Anionic metabolites in interstitial fluid of subcutaneous KP lung adenocarcinoma in mice

Interstitial fluid was centrifuged out of subcutaneous transplants of mouse KP lung adenocarcinoma (oncogenic Kras with p53 loss, Keap1 intact). Sugars, organic acids and phosphorylated metabolites were quantified by HILIC LC-MS in negative ion mode against external and isotope-labelled standards.

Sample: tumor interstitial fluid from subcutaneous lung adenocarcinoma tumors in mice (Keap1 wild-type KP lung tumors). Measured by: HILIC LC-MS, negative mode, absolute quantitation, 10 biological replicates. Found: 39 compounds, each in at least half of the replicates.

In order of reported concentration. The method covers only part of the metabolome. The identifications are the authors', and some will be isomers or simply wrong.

Lactic acid; Glucose; Glutamic acid; Phosphoethanolamine; Dihydroxyacetone phosphate; Citric acid; Aspartic acid; Ribose 5-phosphate; Malic acid; Succinic acid; Allantoin: detected in 6 of 10; Itaconic acid; Pyruvic acid; Glucose 6-phosphate; Uracil; Hexose phosphate; Xanthine; 3-Phosphoglyceric acid; 3-Methyl-2-oxovaleric acid; 3-Hydroxybutyric acid; UDP-N-acetylglucosamine; 2-Oxoglutaric acid.
2-Hydroxyglutaric acid; 2-Hydroxybutyric acid; UDP-glucose; 2-Ketoisovaleric acid; 3-Hydroxyisobutyric acid; Thiamine; Sorbitol; cis-Aconitic acid; Glyceric acid; 3-Methylpyruvic acid: detected in 9 of 10; N6,N6,N6-Trimethyllysine; Orotic acid; Fumaric acid: detected in 8 of 10; Argininosuccinic acid; AMP: detected in 8 of 10; 5'-Methylthioadenosine; GMP: detected in 5 of 10.

Lactate has by far the largest share of the measured signal, well above glucose, as expected from glycolytic tumor tissue. Itaconic acid is detected; it is made mainly by activated macrophages.